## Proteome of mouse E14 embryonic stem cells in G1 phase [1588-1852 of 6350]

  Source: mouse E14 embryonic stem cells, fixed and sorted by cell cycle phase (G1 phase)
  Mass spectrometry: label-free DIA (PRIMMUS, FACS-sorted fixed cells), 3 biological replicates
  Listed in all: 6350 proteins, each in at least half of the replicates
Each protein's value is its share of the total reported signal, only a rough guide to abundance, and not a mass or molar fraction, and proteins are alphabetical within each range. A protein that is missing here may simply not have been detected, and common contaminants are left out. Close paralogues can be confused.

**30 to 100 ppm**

  Aatf
  Actr1a
  Ada
  Adam17
  Adgb
  Afdn
  Agps
  Ak1
  Alpl
  Amt
  Ap1g1
  Arhgap1
  Arhgef1
  Arhgef2
  Armc1
  Armc10
  Arpc1b
  Atf7ip
  Atp5f1e
  Bckdha
  Birc6
  Cab39
  Carm1
  Carnmt1
  Cbr1
  Ccdc9
  Cdc34
  Cdc42
  Champ1
  Chmp2a
  Chmp3
  Clint1
  Clp1
  Col6a2
  Coro1b
  Cp
  Cpsf7
  Crip1
  Cryzl1
  Cstf1
  Ctr9
  Cul1
  Cul2
  Cyb5b
  Dap3
  Dctpp1
  Dcun1d5
  Ddx10
  Dhx29
  Dido1
  Dnaaf5
  Dnajb1
  Dnajc9
  Dock5
  Drap1
  Dsg2
  Dync1i2
  Echs1
  Ehd4
  Eif1ad
  Eif2b1
  Eif4e2
  Eps15l1
  Eras
  Espl1
  Exosc3
  Exosc8
  Fkbp11
  Fkbp8
  Frg1
  Fyn
  G6pdx
  Gab1
  Gclm
  Get4
  Gfm2
  Gfus
  Gga2
  Glul
  Gna11
  Gnl2
  Gnl3l
  Gtf2a1
  Gtf2b
  Gtf2i
  Gtf3c5
  Hacd3
  Hck
  Hdac6
  Hexim1
  Hist2h2aa1
  Hmces
  Htatsf1
  Idh3g
  Igbp1
  Ipo9
  Irf2bpl
  Irgm1
  Jarid2
  Kif23
  Klhl6
  Kpna6
  Ktn1
  Lamc1
  Lrpap1
  Lta4h
  Ltv1
  Manf
  Map1b
  Map4k4
  Mapk3
  Mcmbp
  Mettl16
  Mettl5
  Mob4
  Mreg
  Mrgbp
  Mrpl11
  Mrpl17
  Mrpl22
  Mrpl50
  Mrpl9
  Mrps22
  Mrps23
  Mrps26
  Mrps31
  Mrps5
  Mymx
  Myo1c
  Ndc80
  Ndufa9
  Ndufb3
  Ndufb4
  Ndufs8
  Nedd4l
  Net1
  Nhp2
  Niban2
  Nif3l1
  Nle1
  Nmral1
  Nomo1
  Nsdhl
  Nub1
  Nudt16l1
  Nup43
  Nup54
  Oat
  Orc1
  Paip2
  Papola
  Pdcd4
  Pdcd5
  Pdcd6
  Pdk1
  Peg10
  Pfkm
  Pgam5
  Pih1d1
  Pin4
  Pitpnb
  Pkn2
  Plcg2
  Pld3
  Plekhf2
  Plk1
  Pogz
  Polr2g
  Polr2h
  Polr2i
  Pomp
  Por
  Ppp1r12a
  Ppp1r8
  Ppp4r3a
  Ppp6c
  Ppp6r3
  Ppwd1
  Preb
  Prkar1a
  Psph
  Ptpa
  Ptpn2
  Q3U6N9 (UPF0488 protein C8orf33 homolog)
  Qdpr
  Rab14
  Rab2a
  Rab35
  Rab8a
  Rae1
  Rbm10
  Rbm12
  Rbm15
  Rbm19
  Rbm22
  Rbm26
  Rbm27
  Rbm34
  Rcl1
  Rfc1
  Rhot1
  Rpp30
  Rprd1a
  Rrp7a
  Scrib
  Sdad1
  Sec22b
  Sec23ip
  Sec63
  Septin1
  Sfxn1
  Shc1
  Slirp
  Smad2
  Smarce1
  Smim20
  Sod1
  Spag7
  Srp54
  Srp9
  Stat3
  Stk24
  Strn3
  Stub1
  Supt6h
  Sympk
  Thumpd3
  Tigar
  Timm17b
  Timm44
  Tjp1
  Tma16
  Tmco1
  Tmem11
  Tmem14c
  Tmem33
  Tpm4
  Trim24
  Trir
  Trmt1
  Trmt2a
  Ttll12
  Tuba3a
  Txndc12
  Ubac2
  Ube4b
  Uck2
  Ufm1
  Uggt1
  Usp15
  Usp19
  Utp25
  Vasp
  Wdr33
  Wipi2
  Wrnip1
  Xab2
  Xpot
  Ykt6
  Yme1l1
  Ythdc1
  Zfr
  Znf281
  Znf638
  Zpr1